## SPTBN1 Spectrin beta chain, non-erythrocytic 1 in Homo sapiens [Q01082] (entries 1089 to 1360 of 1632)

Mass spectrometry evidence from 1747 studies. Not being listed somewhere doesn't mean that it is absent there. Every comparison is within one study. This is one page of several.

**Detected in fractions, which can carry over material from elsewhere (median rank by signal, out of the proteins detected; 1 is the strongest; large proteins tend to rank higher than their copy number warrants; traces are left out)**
RPE1 cells, DNA-protein cross-links | #170 of 2200 (1 study)
MDA-MB-231 cells, nucleus | #250 of 4600 (1 study)
NB-EBC1 cells, plasma membrane | #260 of 5000 (1 study)
neutrophils, cytosol | #140 of 1500 (1 study)
bone marrow mesenchymal stem cells, culture medium | #110 of 870 (1 study)
trophectoderm stem cells, cell surface | #120 of 1000 (1 study)
bone marrow mesenchymal stromal cells, culture medium | #170 of 1900 (1 study)
C-33 A cells, cytoplasm | #180 of 2300 (1 study)
MRC-5 cells, membranes | #160 of 1800 (2 studies, 130 to 200)
A549 cells, nucleus | #150 of 1500 (1 study)
aorta, anion exchange early peak | #130 of 1200 (1 study)
HCT116 cells, nucleus | #220 of 3100 (4 studies, 12 to 310)
cardiac progenitor cells, extracellular vesicles | #130 of 1100 (1 study)
keratinocytes, culture medium | #160 of 1600 (1 study)
naive pluripotent stem cells, chromatin | #300 of 5600 (1 study)
lung, soluble fraction | #190 of 2300 (1 study)
BLaER1 cells, chromatin | #280 of 4800 (1 study)
induced pluripotent stem cells, culture medium | #160 of 1600 (1 study)
NLF cells, plasma membrane | #270 of 4300 (1 study)
engineered vascular tissue, ECM-enriched extract (guanidine) | #370 of 7800 (1 study)
MIA PaCa-2 cells, soluble fraction | #190 of 2000 (1 study)
HCT116 cells, cytoplasm | #240 of 3200 (1 study)
HEK293F cells, nucleus | #310 of 5100 (1 study)
HS-5 cells, culture medium | #190 of 1900 (1 study)
KE-37 cells, centrosomes | #240 of 3000 (1 study)
HEK293T cells, lysosomes | #230 of 2700 (1 study)
A549 cells, late endosomes (Homo sapiens with Influenza A virus) | #380 of 7200 (1 study)
BxPC-3 cells, culture medium | #230 of 2600 (1 study)
amniotic epithelial cells, culture medium | #130 of 890 (1 study)
aorta, whole extract | #160 of 1200 (1 study)
liver, RIPA-insoluble fraction | #180 of 1600 (1 study)
middle frontal gyrus, membranes | #190 of 1700 (1 study)
iPSC-derived cardiomyocytes, culture medium | #180 of 1500 (1 study)
NCI-H358 tumoroids, extracellular matrix extract | #230 of 2500 (1 study)
HEK293 cells, soluble fraction | #300 of 4300 (1 study)
SUIT-2 cells, culture medium | #210 of 1900 (1 study)
HCC4018 cells, culture medium | #180 of 1500 (1 study)
aortic valve, core matrisome extract | #130 of 740 (1 study)
REH cells, cell surface | #230 of 2300 (1 study)
Capan-2 cells, culture medium | #120 of 560 (1 study)
substantia nigra, synaptosomes | #160 of 1100 (1 study)
LN-308 cells, culture medium | #160 of 1100 (1 study)
NCCIT cells, membranes | #290 of 3400 (1 study)
virions (Zaire ebolavirus with Homo sapiens) | #280 of 3300 (1 study)
brain microvascular endothelial cells, extracellular vesicles | #200 of 1500 (3 studies, 170 to 260)
breast cancer bone metastatic cells, Dact1 condensates | #160 of 1100 (1 study)
HEK293 cells, exported nanoparticle-condensate complexes | #260 of 2500 (1 study)
MIA PaCa-2 cells, culture medium | #260 of 2600 (2 studies, 220 to 310)
vascular smooth muscle cells, extracellular vesicles | #250 of 2300 (2 studies, 69 to 430)
HCT116 cells, culture medium | #260 of 2400 (2 studies, 200 to 310)
A3.01 cells, extracellular vesicles | #140 of 770 (1 study)
CD4+ T cells, extracellular vesicles | #170 of 1000 (1 study)
1411H cells, culture medium | #170 of 990 (1 study)
HBEC3-KT cells, culture medium | #110 of 460 (1 study)
IMR-5 cells, plasma membrane | #360 of 4500 (1 study)
foreskin fibroblasts, nucleus | #360 of 4500 (1 study)
apoptotic bodies, extracellular vesicles | #260 of 2200 (1 study)
RS4;11 cells, cell surface | #280 of 2600 (1 study)
HEK293T cells, microsomes | #440 of 6400 (1 study)
cerebral organoids, extracellular vesicles | #200 of 1300 (1 study)
neuroblastoma xenograft, plasma membrane | #360 of 4300 (1 study)
NGP cells, plasma membrane | #420 of 5500 (1 study)
HEK293 cells, culture medium | #290 of 2500 (1 study)
MDA-MB-231 cells, extracellular vesicles | #250 of 2000 (4 studies, 100 to 490)
SK-N-AS cells, plasma membrane | #380 of 4400 (1 study)
trophectoderm stem cells, extracellular vesicles | #280 of 2300 (1 study)
K562 cells, NP-40-soluble fraction | #440 of 5400 (1 study)
amniotic mesenchymal stem cells, culture medium | #190 of 970 (1 study)
HCT116 cells, extracellular vesicles | #260 of 1800 (1 study)
endometrial tumor, extracellular vesicles | #180 of 900 (1 study)
HepG2 cells, culture medium | #210 of 1100 (1 study)
BV-173 cells, cell surface | #310 of 2500 (1 study)
adipose-derived mesenchymal stromal cells, culture medium | #190 of 880 (3 studies, 170 to 640)
3D bone model, culture medium | #300 of 2300 (1 study)
H1299 cells, extracellular vesicles | #160 of 640 (1 study)
mesenchymal stem cells, culture medium | #200 of 950 (1 study)
brain microvascular endothelial cells, extracellular vesicles (Homo sapiens with Escherichia coli) | #220 of 1200 (1 study)
SH-SY5Y cells, plasma membrane | #440 of 4600 (1 study)
L363 cells, cell surface | #350 of 3000 (1 study)
virions (Human betaherpesvirus 5 with Homo sapiens) | #310 of 2300 (2 studies, 150 to 470)
LoVo cells, culture medium | #300 of 2100 (1 study)
hTERT-RPE1 cells, culture medium | #150 of 540 (1 study)
HEK293 cells, nucleoplasm | #400 of 3700 (2 studies, 270 to 530)
HCT116 cells, membranes | #370 of 3100 (2 studies, 270 to 470)
HaCaT cells, culture medium | #220 of 1100 (1 study)
TOM-1 cells, cell surface | #320 of 2300 (1 study)
ARPE-19 cells, early endosomes | #340 of 2600 (1 study)
RKO cells, culture medium | #340 of 2200 (1 study)
MT-2 cells, culture medium (Homo sapiens with human T-lymphotropic virus 1) | #210 of 830 (1 study)
MOLM-14 cells, extracellular vesicles | #390 of 2800 (1 study)
EBV B lymphoblastoid cells, cell surface | #380 of 2700 (1 study)
platelets, secretome | #320 of 1900 (1 study)
SK-N-BE(2)-C cells, plasma membrane | #530 of 4900 (1 study)
H69AR cells, membranes | #220 of 830 (1 study)
blood plasma, depleted of abundant proteins | #430 of 3100 (2 studies, 100 to 750)
RPMI 8226 cells, cell surface | #390 of 2600 (2 studies, 150 to 630)
IMR-90 cells, insoluble fraction | #660 of 7300 (1 study)
PLB-985 cells, extracellular vesicles (Homo sapiens with Aspergillus fumigatus) | #300 of 1500 (1 study)
LoVo cells, extracellular vesicles | #350 of 2000 (1 study)
MDS-L cells, nucleus | #390 of 2400 (1 study)
HUVEC, extracellular matrix deposit | #330 of 1700 (1 study)
coronary artery endothelial cells, nucleus | #280 of 1200 (1 study)
U2OS cells, nucleus | #390 of 2300 (2 studies, 140 to 650)
mesenchymal stromal cells, extracellular vesicles | #380 of 2200 (1 study)
liver, microsomes | #520 of 3800 (1 study)
HIPEC cells, extracellular vesicles (Homo sapiens with Human betaherpesvirus 5) | #400 of 2300 (1 study)
PLB-985 cells, extracellular vesicles | #320 of 1400 (1 study)
adipocytes, extracellular vesicles | #260 of 920 (1 study)
MIHA cells, extracellular vesicles | #370 of 1800 (1 study)
SEM cells, cell surface | #430 of 2400 (1 study)
MHCC97L cells, culture medium | #300 of 1100 (1 study)
substantia nigra, neuromelanin granules | #380 of 1800 (1 study)
myoblasts, membranes | #500 of 3000 (1 study)
SW480 cells, culture medium | #560 of 3700 (2 studies, 120 to 1000)
HIPEC cells, extracellular vesicles | #450 of 2200 (1 study)
saliva, extracellular vesicles | #320 of 1100 (1 study)
HEK293T cells, culture medium | #370 of 1600 (1 study)
16HBE14o- cells, extracellular vesicles | #340 of 1200 (1 study)
MOLM-13 cells, mitochondria | #460 of 2100 (1 study)
MIA PaCa-2 cells, membranes | #480 of 2300 (1 study)
U937 cells, culture medium | #460 of 2100 (1 study)
foreskin fibroblasts, cytoplasm | #780 of 5900 (1 study)
Man-13 embryonic stem cells, culture medium | #490 of 2300 (1 study)
OE21 cells, culture medium | #360 of 1200 (1 study)
MDA-MB-231 cells, cytosol | #670 of 4200 (1 study)
LNCaP cells, extracellular vesicles | #650 of 3800 (1 study)
SK-BR-3 cells, membranes | #520 of 2500 (1 study)
MHCCLM3 cells, extracellular vesicles | #410 of 1500 (1 study)
breast cancer cell lines, culture medium | #410 of 1500 (1 study)
IMR-90 cells, soluble fraction | #920 of 7100 (1 study)
liver, RIPA-soluble fraction | #530 of 2200 (1 study)
HCT116 cells, mitochondria | #580 of 2700 (1 study)
AC16 cells, extracellular vesicles | #510 of 2000 (1 study)
bronchoalveolar lavage fluid, depleted of abundant proteins | #480 of 1700 (1 study)
AGS cells, extracellular vesicles (Homo sapiens with Helicobacter pylori) | #460 of 1600 (1 study)
fibroblasts, culture medium | #500 of 1700 (1 study)
HEK293T cells, extracellular vesicles | #780 of 4200 (1 study)
BEL-1 cells, cell surface | #580 of 2300 (1 study)
lung, extracellular vesicles | #530 of 1800 (1 study)
lung adenocarcinoma cell lines, membranes | #580 of 2200 (1 study)
HEK293 cells, cytosol | #730 of 3500 (1 study)
HD-MB03 cells, nucleus | #580 of 2200 (1 study)
blood plasma, extracellular vesicles | #660 of 2700 (2 studies, 480 to 840)
colorectal cancer organoids, culture medium | #790 of 3700 (1 study)
MCF10A cells, extracellular vesicles | #590 of 2100 (1 study)
HEK293F cells, microsomes | #800 of 3500 (1 study)
SH-SY5Y cells, cell surface | #640 of 2300 (1 study)
N/TERT keratinocytes, cell surface | #730 of 2800 (1 study)
HEK293F cells, cytoplasm | #1000 of 5700 (1 study)
H1299 cells, nuclear inclusions | #860 of 3300 (1 study)
16HBE14o- cells, microvesicles (Homo sapiens with Mycobacteroides abscessus) | #1100 of 4500 (1 study)
rhabdomyosarcoma cells, membranes | #1200 of 4500 (1 study)
LAPC-4 cells, extracellular vesicles | #1400 of 5600 (1 study)

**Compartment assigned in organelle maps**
plasma membrane | MRC-5 cells, THP-1 cells, iNeurons
nucleosol (UniProt gives cytoplasm and cytoskeleton) | HCC827 cells, MCF7 cells, NCI-H322 cells

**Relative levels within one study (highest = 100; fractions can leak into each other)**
biliary tract cancer cell lines 100, kidney cancer cell lines 48, liver cancer cell lines 45, stomach cancer cell lines 41, down to haematopoietic and lymphoid cancer cell lines 19
HBMEC/ciB cells plasma membrane 100, hCMEC/D3 cells plasma membrane 91, HBMEC/ciB cells crude membranes 49, hCMEC/D3 cells crude membranes 47
HCC70 cells 100, HCC1937 cells 90, HCC1569 cells 71, HCC1954 cells 67, down to HCC1187 cells 47
MDA-MB-157 cells 100, BT-20 cells 78, HCC1143 cells 77, CAL-51 cells 74, down to T47D cells 42
MDA-MB-231 cells 100, HCC1599 cells 95, MDA-MB-453 cells 64, HCC1937 cells 62, down to HCC2157 cells 30
hepatocytes 100, hepatic stellate cells 56, liver sinusoidal endothelial cells 42, Kupffer cells 23
A-498 cells 100, Caki-2 cells 83, ECRF24 cells 68, ACHN cells 67, down to Caki-1 cells 47
SUP-B15 cells cell surface 100, REH cells cell surface 85, RS4;11 cells cell surface 55, TOM-1 cells cell surface 52, down to KOPN-8 cells cell surface 15
SD-1 cells 100, KG-1a cells 83, Kasumi-1 cells 81, RS4;11 cells 76, down to MV4-11 cells 1
SH-4 cells 100, RPMI-7951 cells 68, SK-MEL-1 cells 67, A375 cells 54, down to SK-MEL-3 cells 26
COG-LL-319h cells 100, MOLT-13 cells 87, MOLT-14 cells 66, RPMI-8402 cells 62, down to Jurkat cells 13
SU.86.86 cells 100, KYSE-270 cells 59, TT cells 55, COR-L24 cells 32
AsPC-1 cells 100, PL45 cells 54, Hs 766T cells 22, MIA PaCa-2 cells 9
spinal cord 100, subplate 68, cerebellar white matter 57, lateral ganglionic eminence 39, down to medial ganglionic eminence 33
Caco-2 cells membranes 100, PNT2 cells membranes 21, SK-BR-3 cells membranes 8
NUGC cells 100, MKN cells 61, HFE cells 50
fractions of trophectoderm stem cells: nanovesicles 100, whole 93, extracellular vesicles 37
SK-N-AS cells 100, Jurkat cells 78, CAL-33 cells 48, HEK293T cells 25
RPE1 cells 100, U2OS cells 76, HCT116 cells 34, HEK293T cells 34
Hep3B cells 100, Huh7 cells 98, HepG2 cells 78, HuH-6 cells 68, down to HLE cells 24
Jurkat cells 100, LPS141 cells 89, SK-MEL-2 cells 87, NCI-H2030 cells 81, down to K562 cells 27
SW1990 cells 100, Panc 10.05 cells 82, AsPC-1 cells 76, HPAC cells 69, down to MIA PaCa-2 cells 31
HepG2 cells 100, A549 cells 92, Jurkat cells 78, U2OS cells 44, down to LNCaP cells 3
Hep3B cells 100, Huh7 cells 99, HepG2 cells 78, Huh-6 cells 68, down to HLE cells 24
fractions of blood plasma: extracellular vesicles 100
GIN31 cells 100, astrocytes 46, GIN8 cells 20, GIN28 cells 13
CaOV3 cells 100, SK-OV-3 cells 74, KURAMOCHI cells 66, IGROV1 cells 38, down to ES-2 cells 11
fractions of neural stem cells: nucleus 100, whole 47, cytosol 43
fractions of DiFi cells: non-vesicular fraction 100, heavy extracellular vesicles 34
NOMO-1 cells 100, K562 cells 82, MOLM-16 cells 43
MDA-MB-231 cells 100, MCF10A cells 60, BT-549 cells 25
fractions of HEK293T cells: whole 100, microsomes 54, REEP5-positive ER membrane vesicles 50
fractions of aorta: heparin cation exchange peak 100, anion exchange late peak 45, whole extract 36
fractions of MDA-MB-231 cells: large extracellular vesicles 100, blebbisomes 83, motile vesicles 73, small extracellular vesicles 29

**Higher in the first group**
human ASC/TERT1 adipose-derived mesenchymal stem cells carrying an empty vector | osteogenic induction for 14 days vs growth medium (day 0), mock control cells | 2.3x (n=3)
human ASC/TERT1 adipose-derived mesenchymal stem cells carrying a control shRNA vector | osteogenic induction for 14 days vs growth medium (day 0), control shRNA cells | 1.8x (n=3)
human cerebral organoids derived from stem cells | day 120 vs day 0 of differentiation | 1.4x (n=4)
cerebrospinal fluid from human patients | subarachnoid hemorrhage vs control | 1.9x (n=4)
10-week cortical organoids differentiated from human induced pluripotent stem cells vs human induced pluripotent stem cells (UCLiOO017-A-1 line) | cortical organoids (IDMA medium) vs undifferentiated iPSCs | 2.1x (n=3)
10-week cortical organoids differentiated from human induced pluripotent stem cells vs human induced pluripotent stem cells (UCLiOO017-A-1 line) | cortical organoids (BrainPhys medium) vs undifferentiated iPSCs | 1.7x (n=3)
human neural stem cells differentiated in culture for 14 days vs human neural stem cells in culture | 14 days of differentiation (PBS) vs undifferentiated | 1.6x (n=3)
human neocortex-derived neuroepithelial stem cell cultures | 90 days of differentiation vs undifferentiated stem cells | 1.7x (n=3)
human neocortex-derived neuroepithelial stem cell cultures | 120 days of differentiation vs undifferentiated stem cells | 2.7x (n=2)
human induced pluripotent stem cells undergoing hepatogenic differentiation | day 12 of hepatogenic differentiation vs day 0 undifferentiated | 1.6x (n=4)
human induced pluripotent stem cells undergoing hepatogenic differentiation | day 12 of HC3X differentiation vs day 0 undifferentiated | 1.6x (n=4)
hepatic progenitor cells (day 9 of differentiation) derived from human embryonic stem cells | HNF4A DNA-binding domain deletion vs wild type, at day 9 | 2x (n=4)
hepatic progenitor cells (day 9 of differentiation) derived from human embryonic stem cells | HNF4A SUMO consensus motif mutant (K365R, D367A) vs wild type, at day 9 | 2x (n=4)
human HT-1080 fibrosarcoma cells | miR-940 overexpression vs control pre-miR transfection | 1.7x (n=4)
induced hepatocytes differentiated from human iPSCs in culture vs human induced pluripotent stem cells | induced hepatocytes vs iPSCs, both control | 2.8x (n=5)
H9 human embryonic stem cells differentiating into induced neurons by NGN2 induction | day 1 vs day 0 of neuronal differentiation | 1.4x (n=2)
human iPSC-derived NGN2-induced glial-free excitatory neurons (igNeurons) differentiated from iPSCs | day 15 vs day 9 of differentiation | 1.7x (n=3)
human iPSC-derived NGN2-induced glial-free excitatory neurons (igNeurons) differentiated from iPSCs | day 40 neurons vs undifferentiated iPSCs | 3.5x (n=3)
human iPSC-derived cardiomyocytes | day 60 vs day 5 of maturation, wild type | 2.3x (n=3)
human iPSC-derived cardiomyocytes | day 60 vs day 5 of maturation, cTnC D65A mutant | 2.9x (n=3)
human induced pluripotent stem cells differentiated into keratinocytes in culture | day 17 of differentiation vs day 0 | 1.5x (n=5)
human KOLF2.1J iPSCs differentiated into neurons in culture | day 14 of neuronal differentiation vs undifferentiated iPSCs | 1.7x (n=5)
human KOLF2.1J iPSCs differentiated into neurons in culture | day 21 of neuronal differentiation vs undifferentiated iPSCs | 2.2x (n=5)
human KOLF2.1J iPSCs differentiated into neurons in culture | day 28 of neuronal differentiation vs undifferentiated iPSCs | 2.5x (n=5)
human NGN3-inducible iPSC-derived neurons (NGN3m line) differentiated in culture | day 5 vs day 3 of doxycycline-induced NGN3 differentiation | 1.8x (n=3)
human Ff-I01 iPSCs differentiated into hepatocyte-like cells in 2D culture | day 13 of differentiation vs day 0 iPSCs | 1.4x (n=3)
human Ff-I01 iPSCs differentiated into hepatocyte-like cells in 2D culture | day 17 of differentiation vs day 0 iPSCs | 2.8x (n=2)
human Ff-I01 iPSCs differentiated into hepatocyte-like cells in 2D culture | day 21 of differentiation vs day 0 iPSCs | 2.8x (n=3)
lysosomes isolated by Lyso-IP from human K562 CRISPRi cells (total lysosomal extract) | MYLIP knockdown vs non-targeting control | 1.3x (n=3)
immortalized human KM155C25 skeletal muscle satellite cells | differentiation day 3 (72 h) vs proliferating myoblasts (day -1) | 1.3x (n=3)
immortalized human KM155C25 skeletal muscle satellite cells | differentiation day 4 (96 h) vs proliferating myoblasts (day -1) | 1.4x (n=3)
human LUHMES cells differentiated towards neurons in culture | day 15 of differentiation vs day 0, wild type | 3.3x (n=3)
human MCF10A cells | TGF-β1 (10 days) vs untreated | 1.4x (n=2)
human MDA-MB-231 breast cancer cells | palbociclib (7 days) vs DMSO, in serum-containing medium | 1.4x (n=2)
human MDA-MB-231 breast cancer cells | palbociclib (7 days) vs DMSO, serum-free medium for the last 24 h | 1.4x (n=3)
serum-free culture medium of human MDA-MB-231 breast cancer cells | palbociclib (7 days) vs DMSO | 1.6x (n=3)
human MDA-MB-231 breast cancer cells vs human MCF-10A breast epithelial cells | MDA-MB-231 triple-negative breast cancer cells vs non-tumorigenic MCF-10A cells | 1.7x (n=9)
human MDA-MB-231 triple-negative breast cancer cells | radioresistant vs parental (radiosensitive) | 1.6x (n=3)
primary human myotubes differentiated in culture from skeletal muscle myoblasts in serum-free medium | day 10 vs day 1 of differentiation, without IGF1 | 1.7x (n=4)
pancreatic cells differentiated in vitro from human embryonic stem cell line HUES8 | day 59 duct-like organoids vs day 13 pancreatic progenitors | 1.6x (n=3)
human PC3 prostate cancer cells vs human RWPE-1 benign prostate epithelial cells | PC3 prostate cancer cells vs benign RWPE-1 cells, both in MEM | 1.9x (n=3)
prostate tissue from men after radical prostatectomy | prostate cancer (all five grades pooled) vs benign prostatic hyperplasia | 1.6x (n=5)
primary proximal tubular epithelial cells cultured from human kidney | hypoxia (1% O2, 24 h) vs normoxia (20% O2, 24 h) | 1.5x (n=3)
human ReNcell neural stem cells differentiated into neurons | day 3 vs day 0 of neuronal induction, 2D culture | 1.6x (n=2)
human ReNcell neural stem cells differentiated into neurons | day 8 vs day 0 of neuronal induction, 2D culture | 2.3x (n=2)
human ReNcell neural stem cells differentiated into neurons | day 18 vs day 0 of neuronal induction, 2D culture | 2x (n=2)
human ReNcell neural stem cells differentiated into neurons | day 3 vs day 0 of neuronal induction, 3D culture | 1.3x (n=2)
human ReNcell neural stem cells differentiated into neurons | day 8 vs day 0 of neuronal induction, 3D culture | 1.3x (n=2)
human SH-SY5Y neuroblastoma cells | retinoic acid (7 days) vs vehicle | 1.6x (n=3)
human SH-SY5Y neuroblastoma cells | differentiation for 10 days vs undifferentiated, wild type | 1.8x (n=3)
human SUM159 breast cancer cells | MZ1-resistant vs parental | 1.7x (n=4)
human SW620 colorectal cancer cells | oxaliplatin vs untreated, both with OGT knockdown | 2.1x (n=3)
intact dorsal forebrain-enriched telencephalic organoids grown from human H9 embryonic stem cells | day 90 vs day 60 | 1.3x (n=3)
culture supernatant of human THP-1 cells | TNF plus cycloheximide (4 h) vs before treatment | 6x (n=4)
culture supernatant of human THP-1 cells | TNF plus cycloheximide (24 h) vs before treatment | 6.8x (n=4)
culture supernatant of human U937 cells | TNF plus Smac mimetic plus IDN-6556 (7 h) vs untreated | 1.8x (n=4)
human umbilical vein endothelial cells (HUVEC) cultured under flow or static conditions | laminar shear stress vs static | 1.9x (n=4)
human umbilical vein endothelial cells (HUVEC) cultured under flow or static conditions | laminar vs oscillatory shear stress | 1.6x (n=4)

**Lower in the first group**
human 22Rv1 prostate cancer cells vs human RWPE-1 benign prostate epithelial cells | 22Rv1 prostate cancer cells vs benign RWPE-1 cells, both in MEM | 3.1x (n=3)
human A1847 ovarian cancer cells | dBET6-resistant vs parental | 1.5x (n=4)
human A1847 ovarian cancer cells | thalidomide-degrader-resistant vs parental | 1.6x (n=4)
human A375 melanoma cells | 6-thioguanine vs untreated, in parental cells | 2.6x (n=3, technical repeats)
human A549 lung carcinoma cells (lysate) | actinomycin D + nutlin-3a vs untreated | 1.9x (n=3)
adrenal gland tissue from children | adrenocortical tumour vs normal adrenal tissue | 1.6x (n=32)
primary B cells isolated from human peripheral blood and cultured | EBV infection (2 days) vs uninfected | 2.1x (n=3)
primary B cells isolated from human peripheral blood and cultured | EBV infection (4 days) vs uninfected | 1.9x (n=3)
primary B cells isolated from human peripheral blood and cultured | EBV infection (7 days) vs uninfected | 1.7x (n=3)
primary B cells isolated from human peripheral blood and cultured | EBV infection (14 days) vs uninfected | 1.4x (n=3)
surgically resected breast tissue from patients with triple-negative breast cancer | triple-negative breast tumor vs matched adjacent non-tumor tissue | 3.4x (n=9)
human BT-549 breast cancer cells vs human MCF-10A breast epithelial cells | BT-549 triple-negative breast cancer cells vs non-tumorigenic MCF-10A cells | 2.4x (n=9)
human Caki-1 clear cell renal carcinoma cells | ERRα shRNA knockdown vs control shRNA | 1.9x (n=3)
primary chronic lymphocytic leukemia B cells from peripheral blood of patients, cultured ex vivo | 12 h after BCR stimulation vs before stimulation | 2.1x (n=6)
primary chronic lymphocytic leukemia B cells from peripheral blood of patients, cultured ex vivo | 48 h after BCR stimulation vs before stimulation | 3x (n=6)
primary chronic lymphocytic leukemia B cells from peripheral blood of patients, cultured ex vivo | 96 h after BCR stimulation vs before stimulation | 4.3x (n=6)
extracellular vesicles isolated from the interstitium of human colon tissue | colon tumour vs non-tumour mucosa | 3.9x (n=10)
extracellular matrix purified from cultured human dermal fibroblasts with inducible shRNA, treated with sorbitol | doxycycline-induced anti-PRSS35 shRNA vs anti-PRSS35 shRNA without doxycycline (DMSO) | 1.5x (n=3)
pan-cytokeratin-positive keratinocytes laser-microdissected from FFPE skin biopsies of people | toxic epidermal necrolysis vs healthy skin | 1.8x (n=5)
human HAP1 cells | IFNα2a vs untreated, in USP18 knockout | 1.8x (n=3)
human HEK293T cells | cysteine-free medium vs complete medium (24 h) | 1.6x (n=4)
lysosomes purified from human HEK293T cells | LYSET knockout vs wild type | 3x (n=3)
CD34-positive hematopoietic stem cells from mobilized peripheral blood of healthy donors, expanded in vitro | 14 days on 2D polystyrene vs day 0 | 1.7x (n=4)
CD34-positive hematopoietic stem cells from mobilized peripheral blood of healthy donors, expanded in vitro | 14 days on 3D PDMS scaffolds vs day 0 | 1.8x (n=4)
human HL-60 cells | ATRA (10 µM, 72 h) vs no ATRA, wild type | 9.9x (n=2)